T-complex protein 1 subunit theta (JEQ12_001230) in Ovis aries [A0A6P3E4Q7]

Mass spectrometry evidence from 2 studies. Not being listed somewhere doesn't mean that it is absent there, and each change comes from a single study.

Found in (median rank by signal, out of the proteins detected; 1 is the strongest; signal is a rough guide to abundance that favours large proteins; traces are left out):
  liver  no. 270 of 4800 (1 study)

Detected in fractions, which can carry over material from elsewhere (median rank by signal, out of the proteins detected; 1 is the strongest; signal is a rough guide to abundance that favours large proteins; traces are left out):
  amniotic epithelial cells, culture medium  no. 160 of 2400 (1 study)
  amniotic epithelial cells, microvesicle-depleted culture medium  no. 240 of 2100 (1 study)